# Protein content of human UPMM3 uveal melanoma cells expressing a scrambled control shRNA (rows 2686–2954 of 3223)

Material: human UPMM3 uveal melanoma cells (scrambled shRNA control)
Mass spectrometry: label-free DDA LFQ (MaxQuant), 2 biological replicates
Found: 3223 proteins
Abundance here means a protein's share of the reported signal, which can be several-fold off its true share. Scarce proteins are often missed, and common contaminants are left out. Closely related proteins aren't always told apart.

| rank | gene | description | amount (ppm) |
| --- | --- | --- | --- |
| 2686 | BCKDHA | 2-oxoisovalerate dehydrogenase subunit alpha, mitochondrial | 8.8 |
| 2687 | PITHD1 | PITH domain-containing protein 1 | 8.6 |
| 2688 | TTC13 | Tetratricopeptide repeat protein 13 | 8.6 |
| 2689 | SLC12A7 | Solute carrier family 12 member 7 | 8.6 |
| 2690 | PSMG1 | Proteasome assembly chaperone 1 | 8.6 |
| 2691 | MECP2 | Methyl-CpG-binding protein 2 | 8.6 |
| 2692 | CBR4 | 3-oxoacyl-[acyl-carrier-protein] reductase | 8.5 |
| 2693 | KDSR | 3-ketodihydrosphingosine reductase | 8.5 |
| 2694 | TMED1 | Transmembrane emp24 domain-containing protein 1 | 8.5 |
| 2695 | MAN2A2 | Alpha-mannosidase 2x | 8.5 |
| 2696 | GCLM | Glutamate--cysteine ligase regulatory subunit | 8.5 |
| 2697 | YLPM1 | YLP motif-containing protein 1 | 8.5 |
| 2698 | KIFBP | KIF-binding protein | 8.5 |
| 2699 | CLCN3 | H(+)/Cl(-) exchange transporter 3 | 8.5 |
| 2700 | ELP2 | Elongator complex protein 2 | 8.5 |
| 2701 | FOXRED1 | FAD-dependent oxidoreductase domain-containing protein 1 | 8.4 |
| 2702 | WDR7 | WD repeat-containing protein 7 | 8.4 |
| 2703 | MTHFD2 | Bifunctional methylenetetrahydrofolate dehydrogenase/cyclohydrolase, mitochondrial | 8.4 |
| 2704 | CRK | Adapter molecule crk | 8.4 |
| 2705 | BANF1 | Barrier-to-autointegration factor | 8.4 |
| 2706 | GEMIN4 | Gem-associated protein 4 | 8.4 |
| 2707 | SMAD2 | Mothers against decapentaplegic homolog 2 | 8.3 |
| 2708 | PTMS | Parathymosin | 8.3 |
| 2709 | RBM4/RBM4B | RNA-binding protein 4 | 8.3 |
| 2710 | CDC73 | Parafibromin | 8.3 |
| 2711 | ARF5 | ADP-ribosylation factor 5 | 8.2 |
| 2712 | BST2 | Bone marrow stromal antigen 2 | 8.2 |
| 2713 | RFC5 | Replication factor C subunit 5 | 8.2 |
| 2714 | GRAMD4 | GRAM domain-containing protein 4 | 8.1 |
| 2715 | LRRC58 | Leucine-rich repeat-containing protein 58 | 8.1 |
| 2716 | DNAAF10 | Dynein axonemal assembly factor 10 | 8.1 |
| 2717 | NUBP1 | Cytosolic Fe-S cluster assembly factor NUBP1 | 8.1 |
| 2718 | SNRPB2 | U2 small nuclear ribonucleoprotein B'' | 8.1 |
| 2719 | PCNP | PEST proteolytic signal-containing nuclear protein | 8.1 |
| 2720 | UBQLN2 | Ubiquilin-2 | 8.1 |
| 2721 | ARHGEF1 | Rho guanine nucleotide exchange factor 1 | 8 |
| 2722 | NDUFA4 | Cytochrome c oxidase subunit NDUFA4 | 8 |
| 2723 | TCOF1 | Treacle protein | 8 |
| 2724 | HDAC6 | Protein deacetylase HDAC6 | 8 |
| 2725 | HAX1 | HCLS1-associated protein X-1 | 8 |
| 2726 | TLCD1 | TLC domain-containing protein 1 | 8 |
| 2727 | WDR13 | WD repeat-containing protein 13 | 8 |
| 2728 | RPIA | Ribose-5-phosphate isomerase | 7.9 |
| 2729 | UBAC2 | Ubiquitin-associated domain-containing protein 2 | 7.9 |
| 2730 | RRAGC/RRAGD | Ras-related GTP-binding protein C | 7.9 |
| 2731 | TGFBRAP1 | Transforming growth factor-beta receptor-associated protein 1 | 7.9 |
| 2732 | CNNM2 | Metal transporter CNNM2 | 7.9 |
| 2733 | BRD4 | Bromodomain-containing protein 4 | 7.9 |
| 2734 | MRPL48 | Large ribosomal subunit protein mL48 | 7.9 |
| 2735 | NCAPG | Condensin complex subunit 3 | 7.9 |
| 2736 | CNNM3 | Metal transporter CNNM3 | 7.8 |
| 2737 | WDR4 | tRNA (guanine-N(7)-)-methyltransferase non-catalytic subunit WDR4 | 7.8 |
| 2738 | TMX2 | Thioredoxin-related transmembrane protein 2 | 7.7 |
| 2739 | UGGT2 | UDP-glucose:glycoprotein glucosyltransferase 2 | 7.7 |
| 2740 | DNAAF5 | Dynein axonemal assembly factor 5 | 7.7 |
| 2741 | MRPS34 | Small ribosomal subunit protein mS34 | 7.7 |
| 2742 | FLAD1 | FAD synthase | 7.6 |
| 2743 | KCMF1 | E3 ubiquitin-protein ligase KCMF1 | 7.6 |
| 2744 | GALT | Galactose-1-phosphate uridylyltransferase | 7.6 |
| 2745 | COPS7B | COP9 signalosome complex subunit 7b | 7.6 |
| 2746 | RFC4 | Replication factor C subunit 4 | 7.6 |
| 2747 | POLR3E | DNA-directed RNA polymerase III subunit RPC5 | 7.6 |
| 2748 | LEO1 | RNA polymerase-associated protein LEO1 | 7.6 |
| 2749 | SDR39U1 | Epimerase family protein SDR39U1 | 7.6 |
| 2750 | HECTD3 | E3 ubiquitin-protein ligase HECTD3 | 7.5 |
| 2751 | DNTTIP2 | Deoxynucleotidyltransferase terminal-interacting protein 2 | 7.5 |
| 2752 | PAF1 | RNA polymerase II-associated factor 1 homolog | 7.5 |
| 2753 | ATPAF1 | ATP synthase mitochondrial F1 complex assembly factor 1 | 7.4 |
| 2754 | STK3 | Serine/threonine-protein kinase 3 | 7.4 |
| 2755 | NUDCD3 | NudC domain-containing protein 3 | 7.3 |
| 2756 | HEXIM1 | Protein HEXIM1 | 7.3 |
| 2757 | STXBP1 | Syntaxin-binding protein 1 | 7.3 |
| 2758 | PALM2AKAP2 | PALM2-AKAP2 fusion protein | 7.3 |
| 2759 | GOLGA5 | Golgin subfamily A member 5 | 7.3 |
| 2760 | OPTN | Optineurin | 7.3 |
| 2761 | SMAP2 | Stromal membrane-associated protein 2 | 7.3 |
| 2762 | CACTIN | Splicing factor Cactin | 7.3 |
| 2763 | NRCAM | Neuronal cell adhesion molecule | 7.3 |
| 2764 | TYSND1 | Peroxisomal leader peptide-processing protease | 7.3 |
| 2765 | TRMT2A | tRNA (uracil-5-)-methyltransferase homolog A | 7.2 |
| 2766 | GLMN | Glomulin | 7.2 |
| 2767 | TTC27 | Tetratricopeptide repeat protein 27 | 7.2 |
| 2768 | CSK | Tyrosine-protein kinase CSK | 7.2 |
| 2769 | STX4 | Syntaxin-4 | 7.2 |
| 2770 | UTP18 | U3 small nucleolar RNA-associated protein 18 homolog | 7.1 |
| 2771 | PRMT3 | Protein arginine N-methyltransferase 3 | 7.1 |
| 2772 | CTR9 | RNA polymerase-associated protein CTR9 homolog | 7.1 |
| 2773 | PPP4C | Serine/threonine-protein phosphatase 4 catalytic subunit | 7.1 |
| 2774 | FOXK1 | Forkhead box protein K1 | 7.1 |
| 2775 | ACOT13 | Acyl-coenzyme A thioesterase 13 | 7.1 |
| 2776 | SFXN4 | Sideroflexin-4 | 7 |
| 2777 | GTF3C4 | General transcription factor 3C polypeptide 4 | 7 |
| 2778 | PPP1R14B | Protein phosphatase 1 regulatory subunit 14B | 7 |
| 2779 | RBX1 | E3 ubiquitin-protein ligase RBX1 | 7 |
| 2780 | ANAPC1 | Anaphase-promoting complex subunit 1 | 7 |
| 2781 | PDXP | Chronophin | 7 |
| 2782 | GUF1 | Translation factor GUF1, mitochondrial | 7 |
| 2783 | DDX54 | ATP-dependent RNA helicase DDX54 | 7 |
| 2784 | LRCH1 | Leucine-rich repeat and calponin homology domain-containing protein 1 | 7 |
| 2785 | IBA57 | Iron-sulfur cluster assembly factor IBA57, mitochondrial | 7 |
| 2786 | CNOT2 | CCR4-NOT transcription complex subunit 2 | 7 |
| 2787 | COX6B1 | Cytochrome c oxidase subunit 6B1 | 6.9 |
| 2788 | HMBS | Porphobilinogen deaminase | 6.9 |
| 2789 | LSM7 | U6 snRNA-associated Sm-like protein LSm7 | 6.9 |
| 2790 | NOL10 | Nucleolar protein 10 | 6.9 |
| 2791 | EEFSEC | Selenocysteine-specific elongation factor | 6.9 |
| 2792 | GCC2 | GRIP and coiled-coil domain-containing protein 2 | 6.9 |
| 2793 | TMED5 | Transmembrane emp24 domain-containing protein 5 | 6.9 |
| 2794 | SAMD4A | Protein Smaug homolog 1 | 6.9 |
| 2795 | LYPLA2 | Acyl-protein thioesterase 2 | 6.9 |
| 2796 | CERS1 | Ceramide synthase 1 | 6.8 |
| 2797 | CDK12 | Cyclin-dependent kinase 12 | 6.8 |
| 2798 | RIC8A | Chaperone Ric-8A | 6.8 |
| 2799 | HMGB3 | High mobility group protein B3 | 6.8 |
| 2800 | ASL | Argininosuccinate lyase | 6.8 |
| 2801 | GNPTG | N-acetylglucosamine-1-phosphotransferase subunit gamma | 6.7 |
| 2802 | SHPK | Sedoheptulokinase | 6.7 |
| 2803 | DTNBP1 | Dysbindin | 6.7 |
| 2804 | RIPK2 | Receptor-interacting serine/threonine-protein kinase 2 | 6.7 |
| 2805 | DYNLRB1/DYNLRB2 | Dynein light chain roadblock-type 1 | 6.7 |
| 2806 | MTCL2 | Microtubule cross-linking factor 2 | 6.7 |
| 2807 | STAU2 | Double-stranded RNA-binding protein Staufen homolog 2 | 6.7 |
| 2808 | LDAH | Lipid droplet-associated hydrolase | 6.6 |
| 2809 | ADGRG1 | Adhesion G-protein coupled receptor G1 | 6.6 |
| 2810 | PIK3R1 | Phosphatidylinositol 3-kinase regulatory subunit alpha | 6.6 |
| 2811 | ATRX | Transcriptional regulator ATRX | 6.6 |
| 2812 | FMN1 | Formin-1 | 6.6 |
| 2813 | EPN1 | Epsin-1 | 6.6 |
| 2814 | MANBA | Beta-mannosidase | 6.5 |
| 2815 | TAB1 | TGF-beta-activated kinase 1 and MAP3K7-binding protein 1 | 6.5 |
| 2816 | KRR1 | KRR1 small subunit processome component homolog | 6.5 |
| 2817 | DNASE2 | Deoxyribonuclease-2-alpha | 6.5 |
| 2818 | EBP | 3-beta-hydroxysteroid-Delta(8),Delta(7)-isomerase | 6.5 |
| 2819 | NDUFV2 | NADH dehydrogenase [ubiquinone] flavoprotein 2, mitochondrial | 6.5 |
| 2820 | ELOVL5 | Very long chain fatty acid elongase 5 | 6.5 |
| 2821 | GALNT3 | Polypeptide N-acetylgalactosaminyltransferase 3 | 6.4 |
| 2822 | FAU | Ubiquitin-like FUBI-ribosomal protein eS30 fusion protein | 6.4 |
| 2823 | AAMP | Angio-associated migratory cell protein | 6.4 |
| 2824 | ARL2 | ADP-ribosylation factor-like protein 2 | 6.4 |
| 2825 | ANAPC7 | Anaphase-promoting complex subunit 7 | 6.4 |
| 2826 | TBC1D4 | TBC1 domain family member 4 | 6.3 |
| 2827 | SNAP29 | Synaptosomal-associated protein 29 | 6.3 |
| 2828 | POLD2 | DNA polymerase delta subunit 2 | 6.3 |
| 2829 | KIF4A | Chromosome-associated kinesin KIF4A | 6.3 |
| 2830 | EFL1 | Elongation factor-like GTPase 1 | 6.3 |
| 2831 | VPS26B | Vacuolar protein sorting-associated protein 26B | 6.3 |
| 2832 | SLC39A14 | Metal cation symporter ZIP14 | 6.2 |
| 2833 | RRP1B | Ribosomal RNA processing protein 1 homolog B | 6.2 |
| 2834 | PTPRS | Receptor-type tyrosine-protein phosphatase S | 6.2 |
| 2835 | APOOL | MICOS complex subunit MIC27 | 6.2 |
| 2836 | ENOSF1 | Mitochondrial enolase superfamily member 1 | 6.2 |
| 2837 | CYP27A1 | Sterol 26-hydroxylase, mitochondrial | 6.1 |
| 2838 | HDAC2 | Histone deacetylase 2 | 6.1 |
| 2839 | SDHC | Succinate dehydrogenase cytochrome b560 subunit, mitochondrial | 6.1 |
| 2840 | IMPACT | Protein IMPACT | 6.1 |
| 2841 | ADK | Adenosine kinase | 6.1 |
| 2842 | TBL1XR1 | F-box-like/WD repeat-containing protein TBL1XR1 | 6.1 |
| 2843 | PKD1 | Polycystin-1 | 6.1 |
| 2844 | APPL2 | DCC-interacting protein 13-beta | 6 |
| 2845 | RBM33 | RNA-binding protein 33 | 6 |
| 2846 | XAB2 | Pre-mRNA-splicing factor SYF1 | 6 |
| 2847 | EMG1 | Ribosomal RNA small subunit methyltransferase NEP1 | 6 |
| 2848 | CIRBP | Cold-inducible RNA-binding protein | 6 |
| 2849 | MICAL3 | [F-actin]-monooxygenase MICAL3 | 5.9 |
| 2850 | TIMM29 | Mitochondrial import inner membrane translocase subunit Tim29 | 5.9 |
| 2851 | ABCC10 | ATP-binding cassette sub-family C member 10 | 5.9 |
| 2852 | CSTF2 | Cleavage stimulation factor subunit 2 | 5.9 |
| 2853 | WDR55 | WD repeat-containing protein 55 | 5.9 |
| 2854 | MRPL45 | Large ribosomal subunit protein mL45 | 5.9 |
| 2855 | CIT | Citron Rho-interacting kinase | 5.9 |
| 2856 | GTPBP4 | GTP-binding protein 4 | 5.9 |
| 2857 | RBM27 | RNA-binding protein 27 | 5.8 |
| 2858 | THOC1 | THO complex subunit 1 | 5.8 |
| 2859 | RPP30 | Ribonuclease P protein subunit p30 | 5.8 |
| 2860 | MRPS17 | Small ribosomal subunit protein uS17m | 5.8 |
| 2861 | METTL26 | Methyltransferase-like 26 | 5.8 |
| 2862 | CCDC88A | Girdin | 5.8 |
| 2863 | ADNP | Activity-dependent neuroprotector homeobox protein | 5.8 |
| 2864 | NGDN | Neuroguidin | 5.8 |
| 2865 | WARS2 | Tryptophan--tRNA ligase, mitochondrial | 5.8 |
| 2866 | AHNAK2 | Protein AHNAK2 | 5.7 |
| 2867 | PRKAG1 | 5'-AMP-activated protein kinase subunit gamma-1 | 5.7 |
| 2868 | LYST | Lysosomal-trafficking regulator | 5.7 |
| 2869 | KIAA2013 | Uncharacterized protein KIAA2013 | 5.7 |
| 2870 | MARK2 | Serine/threonine-protein kinase MARK2 | 5.7 |
| 2871 | USP8 | Ubiquitin carboxyl-terminal hydrolase 8 | 5.7 |
| 2872 | RPAP1 | RNA polymerase II-associated protein 1 | 5.7 |
| 2873 | MTMR1 | Phosphatidylinositol-3-phosphate phosphatase MTMR1 | 5.7 |
| 2874 | COG3 | Conserved oligomeric Golgi complex subunit 3 | 5.6 |
| 2875 | SDF2L1 | Stromal cell-derived factor 2-like protein 1 | 5.6 |
| 2876 | CYP4V2 | Cytochrome P450 4V2 | 5.6 |
| 2877 | BAIAP2L1 | BAR/IMD domain-containing adapter protein 2-like 1 | 5.6 |
| 2878 | PPWD1 | Peptidylprolyl isomerase domain and WD repeat-containing protein 1 | 5.6 |
| 2879 | CNOT11 | CCR4-NOT transcription complex subunit 11 | 5.6 |
| 2880 | ABCB8 | Mitochondrial potassium channel ATP-binding subunit | 5.6 |
| 2881 | DNAJC19 | Mitochondrial import inner membrane translocase subunit TIM14 | 5.6 |
| 2882 | RUFY3 | Protein RUFY3 | 5.6 |
| 2883 | DIMT1 | Dimethyladenosine transferase | 5.5 |
| 2884 | NME4 | Nucleoside diphosphate kinase, mitochondrial | 5.5 |
| 2885 | PIK3R2 | Phosphatidylinositol 3-kinase regulatory subunit beta | 5.5 |
| 2886 | GDE1 | Glycerophosphodiester phosphodiesterase 1 | 5.5 |
| 2887 | AASS | Alpha-aminoadipic semialdehyde synthase, mitochondrial | 5.5 |
| 2888 | ADCY6 | Adenylate cyclase type 6 | 5.5 |
| 2889 | TMEM192 | Transmembrane protein 192 | 5.5 |
| 2890 | FPGT | Fucose-1-phosphate guanylyltransferase | 5.4 |
| 2891 | UNG | Uracil-DNA glycosylase | 5.4 |
| 2892 | RAB21 | Ras-related protein Rab-21 | 5.4 |
| 2893 | LDB3 | LIM domain-binding protein 3 | 5.4 |
| 2894 | UBE2I | SUMO-conjugating enzyme UBC9 | 5.4 |
| 2895 | INTS5 | Integrator complex subunit 5 | 5.4 |
| 2896 | LSG1 | Large subunit GTPase 1 homolog | 5.3 |
| 2897 | GNPAT | Dihydroxyacetone phosphate acyltransferase | 5.3 |
| 2898 | NDC1 | Nucleoporin NDC1 | 5.3 |
| 2899 | UTP25 | U3 small nucleolar RNA-associated protein 25 homolog | 5.3 |
| 2900 | RALB | Ras-related protein Ral-B | 5.3 |
| 2901 | DIP2A | Disco-interacting protein 2 homolog A | 5.3 |
| 2902 | BANP | Protein BANP | 5.3 |
| 2903 | SUGP2 | SURP and G-patch domain-containing protein 2 | 5.2 |
| 2904 | VPS13A | Intermembrane lipid transfer protein VPS13A | 5.2 |
| 2905 | SAFB | Scaffold attachment factor B1 | 5.2 |
| 2906 | LSM2 | U6 snRNA-associated Sm-like protein LSm2 | 5.2 |
| 2907 | DPY30 | Protein dpy-30 homolog | 5.2 |
| 2908 | MCAT | Malonyl-CoA-acyl carrier protein transacylase, mitochondrial | 5.2 |
| 2909 | MTFR1 | Mitochondrial fission regulator 1 | 5.2 |
| 2910 | LCMT1 | Leucine carboxyl methyltransferase 1 | 5.2 |
| 2911 | STAT5B | Signal transducer and activator of transcription 5B | 5.2 |
| 2912 | CPSF7 | Cleavage and polyadenylation specificity factor subunit 7 | 5.2 |
| 2913 | FMR1 | Fragile X messenger ribonucleoprotein 1 | 5.2 |
| 2914 | FAM136A | Protein FAM136A | 5.1 |
| 2915 | HECTD4 | Probable E3 ubiquitin-protein ligase HECTD4 | 5.1 |
| 2916 | INTS13 | Integrator complex subunit 13 | 5.1 |
| 2917 | SOWAHC | Ankyrin repeat domain-containing protein SOWAHC | 5.1 |
| 2918 | HMGN2 | Non-histone chromosomal protein HMG-17 | 5.1 |
| 2919 | SGPL1 | Sphingosine-1-phosphate lyase 1 | 5.1 |
| 2920 | TJAP1 | Tight junction-associated protein 1 | 5.1 |
| 2921 | INTS1 | Integrator complex subunit 1 | 5.1 |
| 2922 | TRIM26 | Tripartite motif-containing protein 26 | 5.1 |
| 2923 | MYCBP2 | E3 ubiquitin-protein ligase MYCBP2 | 5.1 |
| 2924 | ASCC3 | Activating signal cointegrator 1 complex subunit 3 | 5.1 |
| 2925 | S100A13 | Protein S100-A13 | 5 |
| 2926 | FBLIM1 | Filamin-binding LIM protein 1 | 5 |
| 2927 | PTRHD1 | Putative peptidyl-tRNA hydrolase PTRHD1 | 5 |
| 2928 | MCU | Calcium uniporter protein, mitochondrial | 5 |
| 2929 | TRMT112 | Multifunctional methyltransferase subunit TRM112-like protein | 5 |
| 2930 | SLC5A3 | Sodium/myo-inositol cotransporter | 5 |
| 2931 | IPO8 | Importin-8 | 5 |
| 2932 | GALNT7 | N-acetylgalactosaminyltransferase 7 | 5 |
| 2933 | YY1 | Transcriptional repressor protein YY1 | 5 |
| 2934 | AATF | Protein AATF | 5 |
| 2935 | GALNS | N-acetylgalactosamine-6-sulfatase | 5 |
| 2936 | SON | Protein SON | 5 |
| 2937 | MCC | Colorectal mutant cancer protein | 5 |
| 2938 | SMYD5 | Protein-lysine N-trimethyltransferase SMYD5 | 5 |
| 2939 | TFIP11 | Tuftelin-interacting protein 11 | 4.9 |
| 2940 | TGS1 | Trimethylguanosine synthase | 4.9 |
| 2941 | HS2ST1 | Heparan sulfate 2-O-sulfotransferase 1 | 4.9 |
| 2942 | TMX4 | Thioredoxin-related transmembrane protein 4 | 4.9 |
| 2943 | PTPN12 | Tyrosine-protein phosphatase non-receptor type 12 | 4.9 |
| 2944 | TPPP | Tubulin polymerization-promoting protein | 4.9 |
| 2945 | MRPL53 | Large ribosomal subunit protein mL53 | 4.9 |
| 2946 | ACAP2 | Arf-GAP with coiled-coil, ANK repeat and PH domain-containing protein 2 | 4.8 |
| 2947 | SPTLC2 | Serine palmitoyltransferase 2 | 4.8 |
| 2948 | NMRAL1 | NmrA-like family domain-containing protein 1 | 4.8 |
| 2949 | SETD3 | Actin-histidine N-methyltransferase | 4.8 |
| 2950 | RRAS2 | Ras-related protein R-Ras2 | 4.8 |
| 2951 | MDN1 | Midasin | 4.8 |
| 2952 | IQGAP3 | Ras GTPase-activating-like protein IQGAP3 | 4.7 |
| 2953 | BAZ1B | Tyrosine-protein kinase BAZ1B | 4.7 |
| 2954 | HPS6 | BLOC-2 complex member HPS6 | 4.7 |